Gallus gallus Protein transport protein Sec31A (SEC31A)

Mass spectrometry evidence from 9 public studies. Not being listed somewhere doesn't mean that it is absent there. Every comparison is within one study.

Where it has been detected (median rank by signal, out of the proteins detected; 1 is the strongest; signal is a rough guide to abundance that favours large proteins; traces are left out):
• embryonic fibroblasts	rank 130 of 2300 (1 study)
• bursa of Fabricius (Gallus gallus with Reticuloendotheliosis virus)	rank 380 of 5600 (1 study)
• DT40 cells	rank 560 of 5100 (2 studies, 530 to 590)
• chondrogenic micromass culture	rank 890 of 5900 (1 study)
• liver	rank 830 of 3300 (2 studies, 680 to 990)
• midbrain	rank 1100 of 5800 (1 study)
• brain	rank 1600 of 6300 (1 study)

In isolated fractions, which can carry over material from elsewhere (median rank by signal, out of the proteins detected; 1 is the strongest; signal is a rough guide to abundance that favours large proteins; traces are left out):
• DT40 cells, chromatin	rank 590 of 4200 (1 study)

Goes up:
• chondrogenic micromass cultures from chicken embryonic limb bud chondroprogenitor cells | day 6 vs day 1 of chondrogenic culture | 1.8-fold (n=3)